Gallus gallus Zinc finger and BTB domain-containing protein 7A (ZBTB7A) [O93567]

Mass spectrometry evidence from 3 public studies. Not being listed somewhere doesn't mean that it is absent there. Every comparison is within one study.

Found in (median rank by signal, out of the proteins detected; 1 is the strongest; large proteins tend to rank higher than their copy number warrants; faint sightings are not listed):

bursa of Fabricius (Gallus gallus with Reticuloendotheliosis virus) | #3200 of 5600 (1 study)
DT40 cells | #4000 of 6100 (1 study)

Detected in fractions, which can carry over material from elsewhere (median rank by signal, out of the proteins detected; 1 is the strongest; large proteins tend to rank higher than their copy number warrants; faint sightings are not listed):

DT40 cells, chromatin | #1600 of 5700 (1 study)